## PC 12:0_16:1

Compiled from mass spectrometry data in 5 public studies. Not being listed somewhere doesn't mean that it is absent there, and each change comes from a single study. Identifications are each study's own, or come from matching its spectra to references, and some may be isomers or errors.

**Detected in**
* MCF-7 cells (Homo sapiens) | 1 study
* T-47D cells (Homo sapiens) | 1 study
* A549 cells (Homo sapiens) | 1 study
* spleen (Myotis lucifugus) | 1 study
* spleen (Myotis lucifugus with Pseudogymnoascus destructans) | 1 study
* white adipose tissue (Myotis lucifugus) | 1 study

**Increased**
* bone marrow-derived macrophages differentiated in culture from C57BL/6J mice; TLR7 ligand (48 h) vs untreated: quantified only in TLR7 48 h (n=4)
* bone marrow-derived macrophages differentiated in culture from C57BL/6J mice; TLR9 ligand (48 h) vs untreated: quantified only in TLR9 48 h (n=4)

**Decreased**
* human A549 lung cancer cells with doxycycline-inducible NRF2 shRNA and rescue construct; full-length NRF2 vs luciferase construct, both with doxycycline: 1.5x (n=4)